# CACNA2D1 – Calcium voltage-gated channel auxiliary subunit alpha2delta 1 in Equus caballus [A0A3Q2H0H3]

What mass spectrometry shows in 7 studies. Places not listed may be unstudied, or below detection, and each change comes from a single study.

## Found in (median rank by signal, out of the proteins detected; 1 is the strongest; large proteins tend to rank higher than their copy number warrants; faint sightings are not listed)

* right ventricle — rank 680 of 4600 (1 study)
* superficial digital flexor tendon — rank 850 of 4600 (1 study)
* common digital extensor tendon — rank 920 of 3800 (1 study)
* left ventricle — rank 910 of 3600 (2 studies, 590 to 1200)
* deep digital flexor tendon — rank 970 of 3900 (1 study)
* right atrium — rank 990 of 3900 (2 studies, 760 to 1200)
* left atrium — rank 1000 of 3100 (3 studies, 750 to 1300)
* myofibroblasts — rank 1100 of 3200 (1 study)
* endometrium — rank 1300 of 2000 (1 study)

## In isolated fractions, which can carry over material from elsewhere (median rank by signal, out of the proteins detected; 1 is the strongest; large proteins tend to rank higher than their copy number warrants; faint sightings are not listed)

* blood plasma, depleted of abundant proteins — rank 66 of 930 (1 study)